CL 76:10

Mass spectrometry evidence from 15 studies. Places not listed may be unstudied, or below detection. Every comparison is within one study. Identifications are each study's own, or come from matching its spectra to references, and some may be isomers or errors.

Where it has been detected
- liver (Mus musculus) — 3 studies
- kidney (Mus musculus) — 2 studies
- skeletal muscle (Mus musculus) — 2 studies
- heart (Mus musculus) — 2 studies
- BT-549 cells (Homo sapiens) — 1 study
- HT-1080 cells (Homo sapiens) — 1 study
- retina (Mus musculus) — 1 study
- sciatic nerve (Mus musculus) — 1 study
- epididymal adipose tissue (Mus musculus) — 1 study
- cerebral cortex (Mus musculus) — 1 study
- inguinal adipose tissue (Mus musculus) — 1 study
- perigonadal adipose tissue (Mus musculus) — 1 study
- distal colon (Rattus norvegicus) — 1 study
- colon (Rattus norvegicus) — 1 study
- intestinal neoplasm (Rattus norvegicus) — 1 study

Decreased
- aged (112 weeks) vs young (8 weeks) [cerebral cortex of male C57BL/6J mice]: 1.9x (n=5)
- high fat diet vs control diet, in wild-type mice [heart of 75-day-old mice]: 1.5x (n=8)
- CHCHD10 S55L mutant vs wild type, both on control diet [heart of 75-day-old mice]: 1.9x (n=8)
- 10 days after rotator cuff tear vs before tear [left supraspinatus muscle of rats]: 3.2x (n=5)
- 30 days after rotator cuff tear vs before tear [left supraspinatus muscle of rats]: 3.7x (n=5)
- 60 days after rotator cuff tear vs before tear [left supraspinatus muscle of rats]: 4.5x (n=5)